**Trypanosoma cruzi Calpain-like cysteine peptidase, putative (Tc00.1047053506563.210)**

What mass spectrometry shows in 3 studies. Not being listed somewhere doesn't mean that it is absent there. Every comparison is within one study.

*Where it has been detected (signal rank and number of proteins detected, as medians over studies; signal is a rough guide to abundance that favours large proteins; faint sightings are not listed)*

• epimastigotes  #250 of 7500 (1 study)
• cultured cells  #240 of 1900 (1 study)
• trypomastigotes  #530 of 3400 (1 study)
• cultured cells  #810 of 2600 (2 studies, 600 to 1000)
• amastigotes  #3000 of 4700 (1 study)

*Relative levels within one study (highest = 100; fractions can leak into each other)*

• epimastigotes 100, trypomastigotes 79, amastigotes 4

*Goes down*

• Trypanosoma cruzi CL Brener parasites; amastigote vs epimastigote stage: 24x (n=8)
• Trypanosoma cruzi Sylvio X10 metacyclic trypomastigotes purified from culture vs Trypanosoma cruzi Sylvio X10 epimastigotes from axenic culture; metacyclic trypomastigotes vs epimastigotes: 3.5x (n=4)
• Trypanosoma cruzi Sylvio X10 amastigotes purified from infected H9-C2 cardiomyocyte cultures vs Trypanosoma cruzi Sylvio X10 epimastigotes from axenic culture; amastigotes vs epimastigotes: 12x (n=4)
• Trypanosoma cruzi Sylvio X10 cell culture-derived trypomastigotes from infected H9-C2 cardiomyocyte cultures vs Trypanosoma cruzi Sylvio X10 epimastigotes from axenic culture; cell-derived trypomastigotes vs epimastigotes: 8.9x (n=4)